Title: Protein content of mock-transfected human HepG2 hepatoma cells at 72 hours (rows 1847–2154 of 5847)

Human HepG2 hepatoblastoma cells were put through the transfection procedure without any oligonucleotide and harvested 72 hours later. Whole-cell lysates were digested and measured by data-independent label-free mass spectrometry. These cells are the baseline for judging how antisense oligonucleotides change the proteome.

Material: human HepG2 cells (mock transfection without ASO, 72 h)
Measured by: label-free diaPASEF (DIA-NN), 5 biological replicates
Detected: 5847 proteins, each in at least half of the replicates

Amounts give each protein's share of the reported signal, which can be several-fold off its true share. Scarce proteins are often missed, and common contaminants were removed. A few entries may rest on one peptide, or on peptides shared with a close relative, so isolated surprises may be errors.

rank	gene	protein	amount (ppm)
1847	IMPDH1	Inosine-5'-monophosphate dehydrogenase 1	92
1848	SNW1	SNW domain-containing protein 1	92
1849	NID1	Nidogen-1	92
1850	FKBP11	Peptidyl-prolyl cis-trans isomerase FKBP11	92
1851	TMEM123	Porimin	92
1852	SMARCA1	SWI/SNF-related matrix-associated actin-dependent regulator of chromatin subfamily A member 1	92
1853	MRPL23	Large ribosomal subunit protein uL23m	92
1854	CSNK1A1	Casein kinase I isoform alpha	92
1855	POLR2L	DNA-directed RNA polymerases I, II, and III subunit RPABC5	92
1856	SEPTIN11	Septin-11	92
1857	AP2A1	AP-2 complex subunit alpha-1	92
1858	HEXIM1	Protein HEXIM1	92
1859	GMFB	Glia maturation factor beta	92
1860	QNG1	Queuosine 5'-phosphate N-glycosylase/hydrolase	92
1861	IMPA1	Inositol monophosphatase 1	92
1862	LYPLA2	Acyl-protein thioesterase 2	92
1863	NCSTN	Nicastrin	92
1864	SMARCD1	SWI/SNF-related matrix-associated actin-dependent regulator of chromatin subfamily D member 1	92
1865	NADK2	NAD kinase 2, mitochondrial	92
1866	ZC3H15	Zinc finger CCCH domain-containing protein 15	92
1867	SMARCC1	SWI/SNF complex subunit SMARCC1	91
1868	LDHAL6B	L-lactate dehydrogenase A-like 6B	91
1869	CISD2	CDGSH iron-sulfur domain-containing protein 2	91
1870	EXOSC10	Exosome complex component 10	91
1871	ARL2	ADP-ribosylation factor-like protein 2	91
1872	CMBL	Carboxymethylenebutenolidase homolog	91
1873	SCAF4	SR-related and CTD-associated factor 4	91
1874	WDR3	WD repeat-containing protein 3	91
1875	IGSF1	Immunoglobulin superfamily member 1	91
1876	SH3GL1	Endophilin-A2	91
1877	RAB33B	Ras-related protein Rab-33B	91
1878	IDH3B	Isocitrate dehydrogenase [NAD] subunit beta, mitochondrial	91
1879	GIGYF2	GRB10-interacting GYF protein 2	91
1880	ACAD9	Complex I assembly factor ACAD9, mitochondrial	91
1881	P3H1	Prolyl 3-hydroxylase 1	91
1882	MARCKS	Myristoylated alanine-rich C-kinase substrate	91
1883	IST1	IST1 homolog	91
1884	ERGIC1	Endoplasmic reticulum-Golgi intermediate compartment protein 1	91
1885	NAPG	Gamma-soluble NSF attachment protein	91
1886	EFHD2	EF-hand domain-containing protein D2	90
1887	BUD31	Protein BUD31 homolog	90
1888	SULT2B1	Sulfotransferase 2B1	90
1889	RBM17	Splicing factor 45	90
1890	CD63	CD63 antigen	90
1891	OGFOD1	Prolyl 3-hydroxylase OGFOD1	90
1892	IPO7	Importin-7	90
1893	ATP6V1H	V-type proton ATPase subunit H	90
1894	CD2AP	CD2-associated protein	90
1895	NIBAN2	Protein Niban 2	90
1896	CHERP	Calcium homeostasis endoplasmic reticulum protein	90
1897	GNS	N-acetylglucosamine-6-sulfatase	90
1898	PPIG	Peptidyl-prolyl cis-trans isomerase G	90
1899	NOMO2	BOS complex subunit NOMO2	90
1900	TOMM34	Mitochondrial import receptor subunit TOM34	90
1901	MRPS34	Small ribosomal subunit protein mS34	90
1902	BCL2L1	Bcl-2-like protein 1	90
1903	TRIM25	E3 ubiquitin/ISG15 ligase TRIM25	89
1904	F11R	Junctional adhesion molecule A	89
1905	IMP3	U3 small nucleolar ribonucleoprotein protein IMP3	89
1906	TMX2	Thioredoxin-related transmembrane protein 2	89
1907	PPP4C	Serine/threonine-protein phosphatase 4 catalytic subunit	89
1908	TMEM126A	Transmembrane protein 126A	89
1909	RPS6KC1	Ribosomal protein S6 kinase delta-1	89
1910	EI24	Etoposide-induced protein 2.4 homolog	89
1911	IFITM1	Interferon-induced transmembrane protein 1	89
1912	CENPV	Centromere protein V	89
1913	HEBP2	Heme-binding protein 2	89
1914	TXLNA	Alpha-taxilin	89
1915	TIMM50	Mitochondrial import inner membrane translocase subunit TIM50	88
1916	EXOSC3	Exosome complex component RRP40	88
1917	LGALS3	Galectin-3	88
1918	SNX1	Sorting nexin-1	88
1919	MRPL18	Large ribosomal subunit protein uL18m	88
1920	ASAH1	Acid ceramidase	88
1921	VKORC1L1	Vitamin K epoxide reductase complex subunit 1-like protein 1	88
1922	BAZ1B	Tyrosine-protein kinase BAZ1B	88
1923	MRPL47	Large ribosomal subunit protein uL29m	88
1924	BPNT1	3'(2'),5'-bisphosphate nucleotidase 1	88
1925	NDUFB9	NADH dehydrogenase [ubiquinone] 1 beta subcomplex subunit 9	88
1926	NAA20	N-alpha-acetyltransferase 20	88
1927	NCALD	Neurocalcin-delta	88
1928	ADD1	Alpha-adducin	88
1929	ACSS1	Acetyl-coenzyme A synthetase 2-like, mitochondrial	88
1930	CHD4	Chromodomain-helicase-DNA-binding protein 4	87
1931	LUC7L	Putative RNA-binding protein Luc7-like 1	87
1932	TCERG1	Transcription elongation regulator 1	87
1933	CORO6	Coronin-6	87
1934	RAI14	Ankycorbin	87
1935	RAB32	Ras-related protein Rab-32	87
1936	CHLSN	Protein cholesin	87
1937	MRPL41	Large ribosomal subunit protein mL41	87
1938	AAMP	Angio-associated migratory cell protein	87
1939	CHMP4A	Charged multivesicular body protein 4a	87
1940	COPS5	COP9 signalosome complex subunit 5	87
1941	EMC1	ER membrane protein complex subunit 1	87
1942	NUP205	Nuclear pore complex protein Nup205	87
1943	GK3	Glycerol kinase 3	87
1944	DYNLRB1	Dynein light chain roadblock-type 1	86
1945	RABL3	Rab-like protein 3	86
1946	LCK	Tyrosine-protein kinase Lck	86
1947	NDUFS4	NADH dehydrogenase [ubiquinone] iron-sulfur protein 4, mitochondrial	86
1948	PUM3	Pumilio homolog 3	86
1949	PDCD10	Programmed cell death protein 10	86
1950	NUP98	Nuclear pore complex protein Nup98-Nup96	86
1951	PFDN5	Prefoldin subunit 5	86
1952	LIG3	DNA ligase 3	86
1953	NRDC	Nardilysin	86
1954	SDF4	45 kDa calcium-binding protein	86
1955	SLC27A2	Long-chain fatty acid transport protein 2	86
1956	MPC2	Mitochondrial pyruvate carrier 2	86
1957	OXSR1	Serine/threonine-protein kinase OSR1	86
1958	TMEM33	Transmembrane protein 33	86
1959	CALD1	Caldesmon	86
1960	GRSF1	G-rich sequence factor 1	86
1961	SON	Protein SON	86
1962	AKAP1	A-kinase anchor protein 1, mitochondrial	86
1963	LSS	Lanosterol synthase	86
1964	USP11	Ubiquitin carboxyl-terminal hydrolase 11	86
1965	GATB	Glutamyl-tRNA(Gln) amidotransferase subunit B, mitochondrial	85
1966	TXNRD2	Thioredoxin reductase 2, mitochondrial	85
1967	NDRG3	Protein NDRG3	85
1968	STMN2	Stathmin-2	85
1969	NUMA1	Nuclear mitotic apparatus protein 1	85
1970	CHD1	Chromodomain-helicase-DNA-binding protein 1	85
1971	LPCAT3	Lysophospholipid acyltransferase 5	85
1972	EPS15	Epidermal growth factor receptor substrate 15	85
1973	SCD	Stearoyl-CoA desaturase	85
1974	GAPVD1	GTPase-activating protein and VPS9 domain-containing protein 1	85
1975	DNAJC7	DnaJ homolog subfamily C member 7	85
1976	STAU2	Double-stranded RNA-binding protein Staufen homolog 2	85
1977	IPO9	Importin-9	85
1978	USP9Y	Ubiquitin carboxyl-terminal hydrolase 9Y	85
1979	THYN1	Thymocyte nuclear protein 1	85
1980	PIK3C2A	Phosphatidylinositol 4-phosphate 3-kinase C2 domain-containing subunit alpha	85
1981	ENY2	Transcription and mRNA export factor ENY2	85
1982	DMD	Dystrophin	85
1983	NXF1	Nuclear RNA export factor 1	85
1984	YARS2	Tyrosine--tRNA ligase, mitochondrial	84
1985	LSR	Lipolysis-stimulated lipoprotein receptor	84
1986	NUP210	Nuclear pore membrane glycoprotein 210	84
1987	NOC2L	Nucleolar complex protein 2 homolog	84
1988	XYLB	Xylulose kinase	84
1989	MRPS5	Small ribosomal subunit protein uS5m	84
1990	PYGM	Glycogen phosphorylase, muscle form	84
1991	GMPR2	GMP reductase 2	84
1992	MRPS6	Small ribosomal subunit protein bS6m	84
1993	TBL2	Transducin beta-like protein 2	84
1994	QSOX2	Sulfhydryl oxidase 2	84
1995	NDUFC2-KCTD14	NADH dehydrogenase [ubiquinone] 1 subunit C2, isoform 2	84
1996	SMU1	WD40 repeat-containing protein SMU1	84
1997	DCK	Deoxycytidine kinase	84
1998	CRAT	Carnitine O-acetyltransferase	84
1999	GSTK1	Glutathione S-transferase kappa 1	84
2000	ACSL6	Long-chain-fatty-acid--CoA ligase 6	84
2001	CAST	Calpastatin	84
2002	CEP85	Centrosomal protein of 85 kDa	84
2003	RABL6	Rab-like protein 6	84
2004	DDX24	ATP-dependent RNA helicase DDX24	83
2005	GET4	Golgi to ER traffic protein 4 homolog	83
2006	ARL8A	ADP-ribosylation factor-like protein 8A	83
2007	GCDH	Glutaryl-CoA dehydrogenase, mitochondrial	83
2008	ARHGEF1	Rho guanine nucleotide exchange factor 1	83
2009	MACF1	Microtubule-actin cross-linking factor 1, isoforms 1/2/3/4/5	83
2010	GBE1	1,4-alpha-glucan-branching enzyme	83
2011	LDLR	Low-density lipoprotein receptor	83
2012	ANXA2	Annexin A2	83
2013	VPS4B	Vacuolar protein sorting-associated protein 4B	83
2014	LCLAT1	Lysocardiolipin acyltransferase 1	83
2015	UBE2V2	Ubiquitin-conjugating enzyme E2 variant 2	83
2016	FERMT2	Fermitin family homolog 2	83
2017	THOC2	THO complex subunit 2	83
2018	ATL2	Atlastin-2	83
2019	PDXP	Chronophin	83
2020	NLN	Neurolysin, mitochondrial	83
2021	RAB3GAP1	Rab3 GTPase-activating protein catalytic subunit	82
2022	SYNJ2BP	Synaptojanin-2-binding protein	82
2023	SNX6	Sorting nexin-6	82
2024	GEMIN5	Gem-associated protein 5	82
2025	PDLIM5	PDZ and LIM domain protein 5	82
2026	UBE3A	Ubiquitin-protein ligase E3A	82
2027	CTNNBIP1	Beta-catenin-interacting protein 1	82
2028	HSDL1	Inactive hydroxysteroid dehydrogenase-like protein 1	82
2029	RAB6B	Ras-related protein Rab-6B	82
2030	JPT1	Jupiter microtubule associated homolog 1	82
2031	RDH11	Retinol dehydrogenase 11	82
2032	RHOB	Rho-related GTP-binding protein RhoB	82
2033	DDX31	ATP-dependent DNA helicase DDX31	82
2034	GNPNAT1	Glucosamine 6-phosphate N-acetyltransferase	82
2035	CPSF2	Cleavage and polyadenylation specificity factor subunit 2	82
2036	MAN2A1	Alpha-mannosidase 2	82
2037	UTP15	U3 small nucleolar RNA-associated protein 15 homolog	82
2038	MTA2	Metastasis-associated protein MTA2	81
2039	LMAN2L	VIP36-like protein	81
2040	ARMCX3	Armadillo repeat-containing X-linked protein 3	81
2041	SLC1A4	Neutral amino acid transporter A	81
2042	PRRC1	Protein PRRC1	81
2043	RFC2	Replication factor C subunit 2	81
2044	CTPS2	CTP synthase 2	81
2045	SCARB2	Lysosome membrane protein 2	81
2046	SRPRA	Signal recognition particle receptor subunit alpha	81
2047	MYL3	Myosin light chain 3	81
2048	CXADR	Coxsackievirus and adenovirus receptor	81
2049	IBA57	Iron-sulfur cluster assembly factor IBA57, mitochondrial	81
2050	ARMT1	Damage-control phosphatase ARMT1	81
2051	RPRD1A	Regulation of nuclear pre-mRNA domain-containing protein 1A	81
2052	NECTIN2	Nectin-2	81
2053	CNNM4	Metal transporter CNNM4	81
2054	UROD	Uroporphyrinogen decarboxylase	81
2055	ARL6IP4	ADP-ribosylation factor-like protein 6-interacting protein 4	81
2056	PAK1IP1	p21-activated protein kinase-interacting protein 1	81
2057	NUP107	Nuclear pore complex protein Nup107	81
2058	CUL4B	Cullin-4B	81
2059	CRNKL1	Crooked neck-like protein 1	81
2060	DNM1	Dynamin-1	80
2061	ZNF800	Zinc finger protein 800	80
2062	MCRIP1	Mapk-regulated corepressor-interacting protein 1	80
2063	MPHOSPH10	U3 small nucleolar ribonucleoprotein protein MPP10	80
2064	UNC45A	Protein unc-45 homolog A	80
2065	COX20	Cytochrome c oxidase assembly protein COX20, mitochondrial	80
2066	DDTL	D-dopachrome decarboxylase-like protein	80
2067	WRNIP1	ATPase WRNIP1	80
2068	GGA3	ADP-ribosylation factor-binding protein GGA3	80
2069	HUWE1	E3 ubiquitin-protein ligase HUWE1	80
2070	MRPS15	Small ribosomal subunit protein uS15m	80
2071	C1GALT1	Glycoprotein-N-acetylgalactosamine 3-beta-galactosyltransferase 1	80
2072	CRK	Adapter molecule crk	80
2073	SRSF11	Serine/arginine-rich splicing factor 11	80
2074	CCS	Copper chaperone for superoxide dismutase	80
2075	GMPPB	Mannose-1-phosphate guanylyltransferase catalytic subunit beta	80
2076	PPP2R5D	Serine/threonine-protein phosphatase 2A 56 kDa regulatory subunit delta isoform	80
2077	REXO2	Oligoribonuclease, mitochondrial	79
2078	HMGN2	Non-histone chromosomal protein HMG-17	79
2079	MRE11	Double-strand break repair protein MRE11	79
2080	UTP20	Small subunit processome component 20 homolog	79
2081	GNL1	Guanine nucleotide-binding protein-like 1	79
2082	CDIPT	CDP-diacylglycerol--inositol 3-phosphatidyltransferase	79
2083	HSD17B8	(3R)-3-hydroxyacyl-CoA dehydrogenase	79
2084	EIF2B5	Translation initiation factor eIF2B subunit epsilon	79
2085	ERAL1	GTPase Era, mitochondrial	79
2086	ISG15	Ubiquitin-like protein ISG15	79
2087	SORT1	Sortilin	79
2088	COBLL1	Cordon-bleu protein-like 1	79
2089	KPNA6	Importin subunit alpha-7	79
2090	NDUFAF7	Protein arginine methyltransferase NDUFAF7, mitochondrial	79
2091	RFC3	Replication factor C subunit 3	79
2092	EXOSC9	Exosome complex component RRP45	79
2093	CYP51A1	Lanosterol 14-alpha demethylase	79
2094	DNM1L	Dynamin-1-like protein	79
2095	SLC25A18	Mitochondrial glutamate carrier 2	78
2096	ELP1	Elongator complex protein 1	78
2097	PIN4	Peptidyl-prolyl cis-trans isomerase NIMA-interacting 4	78
2098	FLOT2	Flotillin-2	78
2099	ATP6V1G1	V-type proton ATPase subunit G 1	78
2100	CTSH	Pro-cathepsin H	78
2101	SF3A2	Splicing factor 3A subunit 2	78
2102	TBC1D15	TBC1 domain family member 15	78
2103	MRPS35	Small ribosomal subunit protein mS35	78
2104	HIBCH	3-hydroxyisobutyryl-CoA hydrolase, mitochondrial	78
2105	CNOT1	CCR4-NOT transcription complex subunit 1	78
2106	OSBP	Oxysterol-binding protein 1	78
2107	DUT	Deoxyuridine 5'-triphosphate nucleotidohydrolase, mitochondrial	78
2108	BCAT1	Branched-chain-amino-acid aminotransferase, cytosolic	78
2109	LYRM4	LYR motif-containing protein 4	78
2110	ATXN7L3B	Ataxin-7-like protein 3B	78
2111	CZIB	CXXC motif containing zinc binding protein	78
2112	FUCA1	Tissue alpha-L-fucosidase	78
2113	ZFR	Zinc finger RNA-binding protein	78
2114	CHD5	Chromodomain-helicase-DNA-binding protein 5	78
2115	TGM2	Protein-glutamine gamma-glutamyltransferase 2	78
2116	TMA7	Translation machinery-associated protein 7	78
2117	DHRS1	Dehydrogenase/reductase SDR family member 1	78
2118	FUCA2	Plasma alpha-L-fucosidase	77
2119	MSI2	RNA-binding protein Musashi homolog 2	77
2120	NDUFB6	NADH dehydrogenase [ubiquinone] 1 beta subcomplex subunit 6	77
2121	RAB8A	Ras-related protein Rab-8A	77
2122	NOP16	Nucleolar protein 16	77
2123	ABCF2	ATP-binding cassette sub-family F member 2	77
2124	UTP3	Something about silencing protein 10	77
2125	SF3B4	Splicing factor 3B subunit 4	77
2126	CAD	Multifunctional protein CAD	77
2127	SMCHD1	Structural maintenance of chromosomes flexible hinge domain-containing protein 1	77
2128	MRPL27	Large ribosomal subunit protein bL27m	77
2129	PPCS	Phosphopantothenate--cysteine ligase	77
2130	ACSF2	Medium-chain acyl-CoA ligase ACSF2, mitochondrial	77
2131	ACO1	Cytoplasmic aconitate hydratase	77
2132	KLC1	Kinesin light chain 1	77
2133	HGS	Hepatocyte growth factor-regulated tyrosine kinase substrate	77
2134	AP3M1	AP-3 complex subunit mu-1	77
2135	TRAPPC11	Trafficking protein particle complex subunit 11	77
2136	ATAD3C	ATPase family AAA domain-containing protein 3C	77
2137	CYRIB	CYFIP-related Rac1 interactor B	76
2138	DHRS4	Dehydrogenase/reductase SDR family member 4	76
2139	DARS2	Aspartate--tRNA ligase, mitochondrial	76
2140	RTF1	RNA polymerase-associated protein RTF1 homolog	76
2141	ALG2	Alpha-1,3/1,6-mannosyltransferase ALG2	76
2142	ASCC2	Activating signal cointegrator 1 complex subunit 2	76
2143	PELP1	Proline-, glutamic acid- and leucine-rich protein 1	76
2144	PPP5C	Serine/threonine-protein phosphatase 5	76
2145	MRPS33	Small ribosomal subunit protein mS33	76
2146	GTF3C1	General transcription factor 3C polypeptide 1	76
2147	TNPO3	Transportin-3	76
2148	ARL2BP	ADP-ribosylation factor-like protein 2-binding protein	76
2149	DCUN1D1	DCN1-like protein 1	76
2150	LIN7A	Protein lin-7 homolog A	76
2151	CD99	CD99 antigen	76
2152	THUMPD1	THUMP domain-containing protein 1	76
2153	TBRG4	FAST kinase domain-containing protein 4	75
2154	MRPS9	Small ribosomal subunit protein uS9m	75